**Rattus norvegicus Acox3 (Peroxisomal acyl-coenzyme A oxidase 3)**

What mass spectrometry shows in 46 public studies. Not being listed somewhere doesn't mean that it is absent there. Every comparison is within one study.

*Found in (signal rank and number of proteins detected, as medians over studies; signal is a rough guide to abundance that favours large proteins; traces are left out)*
liver  no. 420 of 3300 (13 studies, middle half 310 to 600)
primary hepatocytes  no. 490 of 2200 (1 study)
liver microtissues  no. 550 of 880 (1 study)
cultured neuronal cells  no. 1700 of 6300 (1 study)
kidney  no. 1400 of 4000 (6 studies, 1200 to 2600)
NR8383 cells  no. 1800 of 6000 (1 study)
frontal cortex  no. 2200 of 6700 (1 study)
heart left ventricle  no. 1700 of 3400 (1 study)
kidney tubules  no. 2300 of 5900 (1 study)
prostate  no. 1800 of 3900 (1 study)
cardiomyocytes  no. 2200 of 5500 (1 study)
cardiomyocyte-neuron co-culture  no. 1500 of 2500 (1 study)
PC12 cells  no. 1900 of 3700 (2 studies, 1600 to 2200)
spinal cord  no. 2600 of 6600 (3 studies, 2400 to 3500)
left ventricle  no. 2400 of 5400 (1 study)
right atrium  no. 2600 of 5700 (1 study)
Sertoli cells  no. 2300 of 4400 (1 study)
right ventricle  no. 2500 of 5300 (1 study)
left atrium  no. 2600 of 5600 (1 study)
bone marrow mesenchymal stromal cells  no. 3100 of 7300 (1 study)
glomerulus  no. 3000 of 6200 (1 study)
heart  no. 2700 of 4500 (4 studies, 2200 to 3000)
R28 cells  no. 2700 of 4200 (1 study)
INS-1E cells  no. 4600 of 10000 (1 study)
neurointermediate lobe of pituitary  no. 4200 of 7400 (2 studies, 3800 to 4500)
hippocampus  no. 4700 of 8500 (2 studies, 3700 to 5600)

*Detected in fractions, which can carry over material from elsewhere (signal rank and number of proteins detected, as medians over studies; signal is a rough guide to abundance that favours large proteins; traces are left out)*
liver, microsomes  no. 240 of 5400 (1 study)
frontal cortex, synaptosomes  no. 1300 of 6700 (1 study)

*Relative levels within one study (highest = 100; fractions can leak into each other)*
liver 100, kidney 16, spleen 5, lung 5, down to testis 3
fractions of INS-1E cells: membranes 100, whole 63, nucleus 27

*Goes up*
angiotumoroid (tumor cells plus microvascular fragments) vs tumor cell spheroid [angiotumoroids of primary rat breast tumor cells co-cultured with adipose-derived microvascular fragments in low-attachment culture vs spheroids of primary rat breast tumor cells grown in low-attachment culture]: 1.7x (n=4)
spinal cord injury vs sham-operated control [T10 spinal cord tissue of adult female rats]: quantified only in injury (n=3)

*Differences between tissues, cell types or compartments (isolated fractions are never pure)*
brain vs liver [Rattus norvegicus]: quantified only in liver (n=3)
nucleus vs total lysate [Rattus norvegicus INS-1E cells]: 2.4x lower (n=3)
kidney vs lung [Rattus norvegicus]: 3.9x higher (n=8, technical repeats)
kidney vs liver [Rattus norvegicus]: 3.4x lower (n=3)
liver vs brain [Rattus norvegicus]: 29x higher (n=8, technical repeats)
lung vs kidney [Rattus norvegicus]: 2.6x lower (n=4)
testis vs liver, both fresh frozen [Rattus norvegicus]: 15x lower (n=4)
testis vs kidney [Rattus norvegicus]: 4.8x lower (n=4)
testis vs liver [Rattus norvegicus]: 4.4x lower (n=3)